Title: Stx8 – Syntaxin-8 in Mus musculus

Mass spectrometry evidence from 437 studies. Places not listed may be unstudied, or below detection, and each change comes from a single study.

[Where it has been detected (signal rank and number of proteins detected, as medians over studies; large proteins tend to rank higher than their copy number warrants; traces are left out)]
renal proximal tubule cells: rank 160 of 2000 (1 study)
mast cells: rank 660 of 6600 (1 study)
pancreatic cancer cells: rank 980 of 7100 (1 study)
splenic red pulp macrophages: rank 1000 of 6400 (1 study)
liver-recruited macrophages: rank 1000 of 4600 (1 study)
C2C12 myotubes: rank 1100 of 5300 (2 studies, 960 to 1300)
peritoneal macrophages: rank 1400 of 6800 (1 study)
immortalized macrophages: rank 1200 of 4900 (1 study)
hippocampal CA pyramidal cell layer: rank 1100 of 3800 (1 study)
spinal cord stem cell cultures: rank 1600 of 7700 (1 study)
cultured microglia: rank 1600 of 7000 (1 study)
dentate gyrus granule cell layer: rank 1100 of 3700 (1 study)
gastruloids: rank 1400 of 5500 (1 study)
pulmonary artery smooth muscle cells: rank 930 of 2200 (1 study)
RAW264.7 cells (Mus musculus with Streptococcus suis): rank 1100 of 2800 (1 study)
macrophages: rank 1500 of 5500 (2 studies, 1100 to 2000)
intestine: rank 1900 of 7800 (2 studies, 1400 to 2400)
head: rank 1700 of 5800 (1 study)
neural stem cells: rank 1400 of 4000 (3 studies, 420 to 4000)
gonadal white adipocytes: rank 2100 of 7600 (1 study)
oocytes and preimplantation embryos: rank 1200 of 2600 (1 study)
dorsal root ganglion: rank 2200 of 8800 (2 studies, 2200 to 2300)
pancreas: rank 2100 of 7400 (2 studies, 1300 to 2900)
spinal cord macrophages: rank 2200 of 8400 (1 study)
pancreatic cancer organoids: rank 1700 of 5100 (1 study)
Hoxb8-derived macrophages: rank 1800 of 5100 (2 studies, 1200 to 2300)
femur: rank 2000 of 6200 (1 study)
nucleus pulposus: rank 1600 of 4300 (1 study)
fibroblasts: rank 2300 of 7900 (1 study)
pancreatic islets: rank 2200 of 7200 (4 studies, 1400 to 2500)
Neuro-2a cells: rank 2100 of 6900 (3 studies, 1300 to 3700)
alveolar macrophages: rank 1600 of 4000 (1 study)
bone marrow-derived macrophages: rank 2000 of 6100 (9 studies, middle half 1900 to 2500)
forebrain excitatory neurons: rank 1800 of 4700 (1 study)
hepatocytes: rank 2100 of 6600 (3 studies, 560 to 2500)
microglia: rank 2100 of 6100 (8 studies, middle half 1900 to 2200)
cortical cultures: rank 1400 of 2700 (2 studies, 250 to 2500)
bone marrow-derived dendritic cells: rank 1500 of 3200 (1 study)
right ventricle: rank 1900 of 4600 (3 studies, 1400 to 3000)
full-grown oocytes: rank 1600 of 3200 (2 studies, 1300 to 1800)
NIH-3T3 cells: rank 2200 of 5800 (4 studies, 1200 to 3200)
B16 cells: rank 2100 of 5600 (1 study)
liver endothelial cells: rank 1800 of 4100 (1 study)
oocytes: rank 2000 of 4700 (2 studies, 1900 to 2000)
bone marrow monocytes: rank 1900 of 4200 (1 study)
naive CD4+ T cells: rank 1900 of 4200 (2 studies, 1800 to 2000)
pelvis: rank 2300 of 6100 (1 study)
cortical neurons: rank 2200 of 6000 (5 studies, 1700 to 3200)
ileum: rank 2300 of 6100 (1 study)
glomerulus: rank 2300 of 6200 (4 studies, 2100 to 3000)
Hoxb8-derived neutrophils: rank 1800 of 3900 (1 study)
forearm bone: rank 2400 of 6400 (1 study)
small intestine epithelium: rank 2100 of 4900 (1 study)
adipose tissue: rank 2400 of 6500 (1 study)
activated CD4+ T cells: rank 2000 of 4600 (2 studies, 1600 to 2500)
mini-oocytes: rank 2300 of 6000 (1 study)
dentate gyrus: rank 2100 of 4700 (1 study)
preosteoclasts: rank 2300 of 5600 (1 study)
colon epithelium (Mus musculus with Citrobacter rodentium): rank 2400 of 6300 (1 study)
peritoneal mast cells: rank 2100 of 4700 (1 study)
cortical neurons (Mus musculus with West Nile virus): rank 2100 of 4800 (1 study)
immortalized bone marrow-derived macrophages: rank 2100 of 4600 (2 studies, 1300 to 2800)
C2C12 cells: rank 2400 of 6100 (2 studies, 2000 to 2800)
Th17 cells: rank 2400 of 6000 (1 study)
kidney tubules: rank 2400 of 6100 (2 studies, 2100 to 2700)
kidney glomerulus: rank 2900 of 8800 (1 study)
embryo: rank 2300 of 5400 (2 studies, 1600 to 3100)
lymph node fibroblastic reticular cells: rank 1700 of 2800 (1 study)
osteoclasts: rank 1900 of 3400 (1 study)
muscle-tendon junction: rank 1900 of 3400 (1 study)
visceral adipose tissue: rank 2500 of 6300 (2 studies, 2500 to 2600)
peritoneal exudate cells: rank 2200 of 4700 (1 study)
lung: rank 2600 of 6300 (13 studies, middle half 1700 to 3100)
late 2-cell embryo: rank 2300 of 5200 (2 studies, 2100 to 2600)
inhibitory forebrain neurons: rank 2000 of 3800 (1 study)
J774A.1 cells: rank 2500 of 5900 (1 study)
1-cell embryo: rank 1600 of 2500 (1 study)
cortical thymic epithelial cells: rank 1800 of 2900 (1 study)
skeletal muscle: rank 2200 of 4600 (5 studies, 2000 to 2700)
thalamus: rank 3100 of 8800 (1 study)
granulosa cells: rank 1900 of 3200 (1 study)
distal colon: rank 2500 of 6000 (1 study)
hippocampal neurons: rank 2800 of 7300 (2 studies, 2400 to 3300)
pancreatic epithelial cells: rank 2400 of 5400 (1 study)
subcutaneous adipose tissue: rank 2600 of 6200 (2 studies, 2500 to 2700)
CD4+ T cells: rank 2800 of 7100 (6 studies, 2000 to 4600)
diaphragm: rank 2600 of 6100 (1 study)
soleus muscle: rank 2400 of 4900 (4 studies, 1100 to 3200)
podocytes: rank 2900 of 7400 (1 study)
bEnd.3 cells: rank 2500 of 5300 (2 studies)
MII oocytes: rank 2500 of 5200 (2 studies, 2400 to 2500)
proximal colon: rank 2700 of 5900 (1 study)
pancreatic ductal adenocarcinoma xenograft (Homo sapiens with Mus musculus): rank 1800 of 2800 (1 study)
late 1-cell embryo: rank 2500 of 5200 (2 studies, 2200 to 2900)
BV-2 cells: rank 2700 of 6200 (3 studies, 1600 to 2900)
spleen: rank 3100 of 7800 (8 studies, middle half 2900 to 3400)
forepaw: rank 2000 of 3500 (1 study)
paw skin: rank 2900 of 6900 (2 studies, 2800 to 3000)
epididymal white adipose tissue: rank 2600 of 5500 (4 studies, 1900 to 3300)
heart: rank 2400 of 4600 (16 studies, middle half 2000 to 2900)
lung tumor: rank 2500 of 5000 (2 studies, 2400 to 2500)
primary hepatocytes: rank 2500 of 4900 (2 studies, 1500 to 3500)
jejunum: rank 3100 of 7600 (2 studies, 2900 to 3400)
B cells: rank 2800 of 6000 (3 studies, 2100 to 5200)
prostate: rank 2000 of 3100 (2 studies)
calvarial osteoblasts: rank 2500 of 4800 (1 study)
gastric epithelial cells: rank 2400 of 4400 (1 study)
retina: rank 2900 of 6700 (4 studies, 2600 to 3900)
sublingual gland: rank 2200 of 3900 (1 study)
brown adipose tissue: rank 2800 of 6000 (5 studies, 2100 to 3000)
brain endothelial cells: rank 2500 of 4900 (4 studies, 2100 to 3200)
intestinal epithelial cells: rank 3100 of 7300 (1 study)
CD8+ T cells: rank 2900 of 6600 (13 studies, middle half 2100 to 3200)
3T3-L1 adipocytes: rank 2000 of 3000 (1 study)
liver sinusoidal endothelial cells: rank 2900 of 6500 (1 study)
iKras PDAC cells: rank 2600 of 5100 (1 study)
embryo head: rank 3100 of 7400 (1 study)
Y1 cells: rank 2100 of 3400 (1 study)
colon epithelial cells: rank 3000 of 6800 (3 studies, 2400 to 4000)
embryonic cerebral cortex: rank 2900 of 6200 (2 studies, 2800 to 3000)
primary myoblasts: rank 2600 of 5000 (2 studies, 2300 to 3000)
tenocytes: rank 2900 of 6200 (1 study)
embryonic fibroblasts: rank 3100 of 6700 (15 studies, middle half 2000 to 3700)
submandibular gland: rank 2300 of 3900 (1 study)
colon: rank 3400 of 8200 (4 studies, 2200 to 4500)
cardiac outflow tract: rank 3000 of 6200 (1 study)
left atrium: rank 2700 of 5300 (2 studies, 1900 to 3600)
bone marrow inflammatory monocytes: rank 3100 of 6700 (1 study)
pluripotent stem cells: rank 3200 of 7000 (1 study)
activated B cells: rank 3300 of 7800 (2 studies, 2600 to 4000)
cortical cultures (Mus musculus with Human alphaherpesvirus 1): rank 2400 of 4100 (1 study)
Hoxb8 progenitor cells: rank 2600 of 4800 (1 study)
morula: rank 2500 of 4300 (2 studies, 2300 to 2700)
MEF cells: rank 2700 of 5100 (1 study)
back skin: rank 2300 of 3600 (1 study)
RAW264.7 cells: rank 2800 of 5300 (3 studies, 2700 to 2800)
lung fibroblasts: rank 3200 of 7100 (1 study)
cerebral cortex: rank 3200 of 6700 (8 studies, middle half 2400 to 3600)
sciatic nerve: rank 3200 of 7000 (3 studies, 2700 to 3400)
hippocampus: rank 3000 of 5900 (16 studies, middle half 2500 to 3400)
lung neutrophils: rank 2400 of 4000 (2 studies, 2000 to 2900)
right atrium: rank 2900 of 5500 (2 studies, 2000 to 3800)
gastrocnemius muscle: rank 2700 of 4700 (2 studies, 2200 to 3100)
T cells: rank 3400 of 7400 (1 study)
ML-1 cells: rank 3300 of 7000 (1 study)
astrocytes: rank 3200 of 6800 (2 studies, 3000 to 3400)
glomeruli: rank 3900 of 9700 (1 study)
Th2 cells: rank 3300 of 7200 (2 studies, 3000 to 3600)
embryonic stem cells: rank 3100 of 6200 (10 studies, middle half 2200 to 3900)
marginal zone B cells: rank 2800 of 4900 (1 study)
splenic marginal zone B cells: rank 2800 of 4900 (1 study)
hematopoietic progenitor cells: rank 3200 of 6600 (1 study)
stomach: rank 3500 of 7700 (3 studies, 3500 to 4000)
hepatoma cells: rank 3700 of 8600 (1 study)
spleen B cells: rank 3100 of 5900 (2 studies, 2900 to 3300)
cytotoxic T cells: rank 3300 of 6600 (5 studies, 1900 to 3500)
skin fibroblasts: rank 3000 of 5400 (1 study)
blastocyst: rank 2700 of 4400 (3 studies, 1300 to 2800)
colon (Mus musculus with Citrobacter rodentium): rank 2800 of 4700 (1 study)
cardiomyocytes: rank 3100 of 5800 (2 studies, 2400 to 3800)
prefrontal cortex: rank 3200 of 6200 (3 studies, 3000 to 3800)
T-cell blasts: rank 2600 of 4100 (1 study)
Hepa 1-6 cells: rank 3600 of 7800 (1 study)
alveolar type 2 cells: rank 2500 of 3700 (1 study)
liver: rank 3100 of 5700 (49 studies, middle half 2500 to 3500)
neural retina: rank 3200 of 6200 (2 studies, 2900 to 3500)
kidney: rank 3300 of 6300 (14 studies, middle half 2800 to 3500)
heart left ventricle: rank 2800 of 4700 (2 studies, 2400 to 3200)
frontal cortex: rank 3000 of 5400 (2 studies, 2500 to 3600)
striatum: rank 3500 of 7200 (4 studies, 2600 to 4300)
forebrain: rank 3600 of 7600 (1 study)
neocortex: rank 3000 of 5100 (1 study)
thymus: rank 3700 of 7900 (2 studies, 3500 to 4000)
BMA3.1A7 cells: rank 3100 of 5500 (1 study)
cultured hippocampal neurons: rank 2800 of 4400 (1 study)
gonadal adipose tissue: rank 3400 of 6400 (1 study)
bone marrow: rank 3700 of 7600 (2 studies, 3500 to 4000)
hypothalamus: rank 3500 of 6700 (4 studies, 2900 to 3800)
brain: rank 3400 of 6000 (25 studies, middle half 2800 to 3800)
left ventricle: rank 3000 of 4800 (3 studies, 1900 to 3100)
spinal cord neural stem cells: rank 3200 of 5400 (1 study)
bone marrow pro/pre-B cells: rank 2800 of 4200 (1 study)
subcutaneous white adipose tissue: rank 3500 of 6100 (3 studies, 2100 to 3500)
Ba/F3 cells: rank 3200 of 5300 (2 studies, 3200 to 3300)
Paneth cells (Mus musculus with Salmonella enterica): rank 3000 of 4600 (1 study)
activated splenocytes: rank 3200 of 5000 (1 study)
sperm: rank 3100 of 4700 (2 studies, 2900 to 3300)
LLC cells: rank 3400 of 5500 (1 study)
Paneth cells: rank 3100 of 4600 (1 study)
mammary xenograft tumor (Homo sapiens with Mus musculus): rank 4200 of 8100 (1 study)
cerebellum: rank 3800 of 6600 (5 studies, 3100 to 4100)
somites: rank 4000 of 7500 (1 study)
blood myeloid cells: rank 3600 of 6000 (1 study)
IMG microglial cells: rank 4200 of 7700 (2 studies, 3700 to 4600)
MIN6 cells: rank 4400 of 8300 (1 study)
mIMCD-3 cells: rank 3400 of 5100 (2 studies, 3100 to 3800)
N9 microglia: rank 3900 of 6300 (1 study)
thoracic aorta: rank 4400 of 7900 (1 study)
cortical astrocytes: rank 4000 of 6500 (1 study)
pericytes: rank 3500 of 5000 (1 study)
small intestine: rank 4100 of 6900 (1 study)
round spermatids: rank 4200 of 7000 (1 study)
posterior presomitic mesoderm: rank 4300 of 7400 (1 study)
MutuDC cells: rank 4000 of 6400 (1 study)
testis: rank 4600 of 8400 (3 studies, 4100 to 6400)
lymph node T cells: rank 4300 of 7000 (1 study)
anterior presomitic mesoderm: rank 4500 of 7500 (1 study)
E0771 cells: rank 4100 of 6000 (1 study)
γδT17 cells: rank 4100 of 6100 (1 study)
LM3 cells: rank 4000 of 5800 (1 study)
B16-F10 cells: rank 4700 of 7400 (1 study)
large intestine: rank 4700 of 7300 (1 study)
cortex: rank 4500 of 6700 (1 study)
ovary: rank 4600 of 6900 (2 studies, 4000 to 5200)
NSC-34 cells: rank 4400 of 6300 (1 study)
blood progenitor cells: rank 5300 of 8300 (1 study)
primary neurons: rank 6300 of 9200 (1 study)

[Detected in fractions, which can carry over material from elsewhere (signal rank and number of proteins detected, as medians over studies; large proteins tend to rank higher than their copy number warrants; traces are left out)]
bone marrow-derived dendritic cells, phagosomes: rank 280 of 2300 (1 study)
B16-F10 cells, extracellular vesicles: rank 280 of 1300 (1 study)
RAW264.7 cells, phagosomes: rank 420 of 2800 (1 study)
gonadal white adipocytes, culture medium: rank 740 of 6900 (1 study)
bone marrow-derived macrophages, phagosomes: rank 450 of 2100 (1 study)
B16-F1R2 cells, extracellular vesicles: rank 420 of 1500 (1 study)
E0771 LM2 cells, plasma membrane: rank 850 of 3300 (1 study)
small intestinal epithelial cells, membranes: rank 1200 of 6400 (1 study)
hippocampus, synaptosomes: rank 1200 of 5000 (1 study)
bone marrow, membranes: rank 1600 of 8500 (1 study)
brain, extracellular vesicles: rank 1100 of 3700 (1 study)
brain microvessels, microvascular fragments: rank 2100 of 9100 (1 study)
striatum, synaptosomes: rank 2000 of 7800 (1 study)

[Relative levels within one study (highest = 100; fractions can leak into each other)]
cultured microglia 100, BV-2 cells 88, microglia 48
fractions of neural stem cells: nucleus 100, whole 71, cytosol 45
fractions of 4T1 cells: motile vesicles 100, small extracellular vesicles 92, blebbisomes 69, 2800 g pellet 39, down to large extracellular vesicles 28

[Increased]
secreted proteins in concentrated culture supernatant of mouse 9091 pancreatic cancer cells | trametinib plus nintedanib (7 days) vs untreated | 2.5-fold (n=3)
primary B cells from mouse lymph nodes | activated vs naive | 1.7-fold (n=3)
EpCAM+ colonic epithelial cells sorted from distal colon of C57BL/6 mice | wild-type C. rodentium-attached cells (6 dpi) vs uninfected | 1.4-fold (n=3)
EpCAM+ colonic epithelial cells sorted from distal colon of C57BL/6 mice | CRM12 C. rodentium-attached cells (6 dpi) vs uninfected | 1.4-fold (n=3)
corpus callosum of mice | lysolecithin lesion at 7 dpi vs no injection | 1.5-fold (n=4)
mouse embryonic fibroblasts and early iPSC colonies during reprogramming with Yamanaka factors | CYLD-deficient vs wild-type, day 3 of reprogramming | 1.7-fold (n=3)
epididymal visceral white adipose tissue of mice | 8 weeks high-fat diet vs 8 weeks regular chow | 3.3-fold (n=5)
epididymal visceral white adipose tissue of mice | 4 weeks high-fat diet then 4 weeks chow vs 8 weeks regular chow | 3.7-fold (n=5)
neutrophils differentiated from mouse Hoxb8 cells for 4 days vs mouse Hoxb8 cell-derived progenitors, before differentiation | day 4 neutrophils vs day 0 progenitors, control cells | 1.9-fold (n=3)
livers of adult female mice after 24 h fasting | hepatocyte Tsc1 knockout with RagA GTP vs wild type | 1.3-fold (n=4)
cultured primary mouse mast cells | IgE and IL-4 vs untreated | 1.6-fold (n=4)
naive CD4+ T cells purified from spleens of mice | 24 h activation with anti-CD3/CD28 vs resting, young mice | 2.7-fold (n=3)
mouse NIH-3T3 fibroblasts | valinomycin vs vehicle | 2.3-fold (n=3)
pancreatic islets of female mice | beta-cell Vps41 knockout vs floxed control | 1.9-fold (n=3)
sorted male germ cells from mouse testis | zygotene vs leptotene spermatocytes | 2.2-fold (n=3)
synaptic membrane fraction from striatum of mice | glutamatergic neuron-specific Fbxo7 knockout vs wild type | 1.7-fold (n=3)
superior mesenteric artery of 14-week-old mice | smooth muscle-specific LRP1 knockout vs wild type | quantified only in LRP1 knockout (n=4)

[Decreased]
CD8 T cells from spleen of mice | Ant2 knockout vs wild type | quantified only in Wild type (n=5)
mouse embryonic fibroblasts and early iPSC colonies during reprogramming with Yamanaka factors | day 3 vs day 0 of reprogramming, wild-type | 2.2-fold (n=3)
mouse embryonic fibroblasts and early iPSC colonies during reprogramming with Yamanaka factors | day 3 vs day 0 of reprogramming, CYLD-deficient | 1.7-fold (n=3)
mouse E14Tg2a embryonic stem cells | epiblast-like stem cells (72 h) vs 2iL ground state | 1.8-fold (n=3)
mouse E14Tg2a embryonic stem cells | 2iL to serum/LIF for 3 days vs 2iL | 1.7-fold (n=3)
epiblast-like cells differentiated for 48 h from mouse J1 embryonic stem cells vs naive mouse J1 embryonic stem cells cultured in 2i/LIF | epiblast-like cells (48 h differentiation) vs naive embryonic stem cells, both wild type | 1.6-fold (n=3)
mouse embryonic stem cell-derived gastruloids | 48 h vs 0 h | 1.6-fold (n=3)
heart tissue of mice | heterozygous Chchd10 mutant knock-in vs wild type | 1.4-fold (n=4)
mitochondria isolated from liver of adult C3H/HeJ mice | DEN-induced tumor vs saline-treated liver | 2-fold (n=8)
mouse NIH-3T3 fibroblasts | valinomycin with oleic acid vs valinomycin alone | quantified only in Valinomycin (n=3)
mouse NIH/3T3 fibroblasts | cycloheximide vs control | 1.6-fold (n=4)
primary hepatocytes isolated from liver of adult male C57BL/6NTac mice and 2D-cultured vs liver of adult male C57BL/6NTac mice | 24 h 2D culture of primary hepatocytes vs whole liver | 2.7-fold (n=8)

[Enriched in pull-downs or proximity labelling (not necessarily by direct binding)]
streptavidin pull-downs of V5-FZD4-BioID from mouse bEnd.3 brain endothelial cells vs streptavidin pull-downs of GFP-BioID from mouse bEnd.3 brain endothelial cells | FZD4-BioID pull-down vs GFP-BioID pull-down | quantified only in FZD4 bait (n=2)
streptavidin pull-downs from L3-L5 dorsal root ganglia of adult mice fed biotin water | Advillin-Cre TurboID vs Cre-negative control, both given biotin water | quantified only in TurboID neurons (n=8)
anti-HA pull-downs from immortalized mouse embryonic fibroblasts | LysoTag lysosome IP vs mock IP, wild-type VPS35 | 13-fold (n=6)
anti-HA pull-downs from immortalized mouse embryonic fibroblasts | LysoTag lysosome IP vs mock IP, VPS35 D620N | 19-fold (n=6)
anti-HA pull-downs from homozygous VPS35 D620N knock-in mouse embryonic fibroblasts | LysoTag lysosome IP vs mock IP | 11-fold (n=6)
lysosomal immunoprecipitates from doxycycline-inducible Cas9 mouse embryonic fibroblasts expressing TMEM192 tags | TMEM192-3xHA Lyso-IP vs TMEM192-2xFlag control IP | 2.3-fold (n=4)
acyl-biotin exchange pull-downs from immortalized mouse bone marrow-derived macrophages | hydroxylamine-treated vs no-hydroxylamine control, untreated cells | quantified only in untreated HA+ (n=3)
acyl-biotin exchange pull-downs from immortalized mouse bone marrow-derived macrophages | hydroxylamine-treated vs no-hydroxylamine control, LPS-stimulated cells | quantified only in LPS HA+ (n=3)
lysosome immunoprecipitates from liver of adult mice | LysoTag (L+) lysosome IP vs control (L-) IP | 66-fold (n=3)
anti-HA lysosome immunoprecipitates from mouse Neuro-2a neuroblastoma cells | TMEM192-3xHA anti-HA LysoIP vs untagged background, cells expressing human APOE3 | 11-fold (n=3)
anti-HA lysosome immunoprecipitates from mouse Neuro-2a neuroblastoma cells | TMEM192-3xHA anti-HA LysoIP vs untagged background, cells expressing human APOE4 | 7.6-fold (n=3)
probe-labelled protein pull-downs from mouse PDA530 Met pancreatic cancer cells overexpressing ZDHHC20 | ZDHHC20 Y181G vs wild-type ZDHHC20, both with C18-Bz palmitate probe | quantified only in Y181G ZDHHC20 (n=4)

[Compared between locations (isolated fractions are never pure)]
extracellular vesicles from mouse 4T1 breast cancer cells | MoVes vs large EVs | 3.1-fold higher (n=3)
Mus musculus nuclear extract | kidney vs liver, ZT7 | 1.6-fold higher (n=3)
Mus musculus | liver vs brain | 1.5-fold lower (n=2)
Mus musculus nuclear extract | lung vs liver, ZT7 | 2-fold higher (n=3)
mouse neural stem cells | nucleus vs cytosol | 2-fold higher (n=4)
Mus musculus T-cell blasts | TIS vs parental cell lysate | 2-fold higher (n=3)
Mus musculus T-cell blasts | exosomes vs parental cell lysate | 3.6-fold higher (n=3)
Mus musculus T-cell blasts | TIS vs parental cell lysate | 4.2-fold higher (n=3)
Mus musculus T-cell blasts | exosomes vs parental cell lysate | 5.1-fold higher (n=3)

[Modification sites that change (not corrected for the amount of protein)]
S159 phosphorylation (O88983): mouse 3T3-L1 adipocytes differentiated in culture | TNF vs untreated, both unstimulated | 2.9-fold lower (n=4)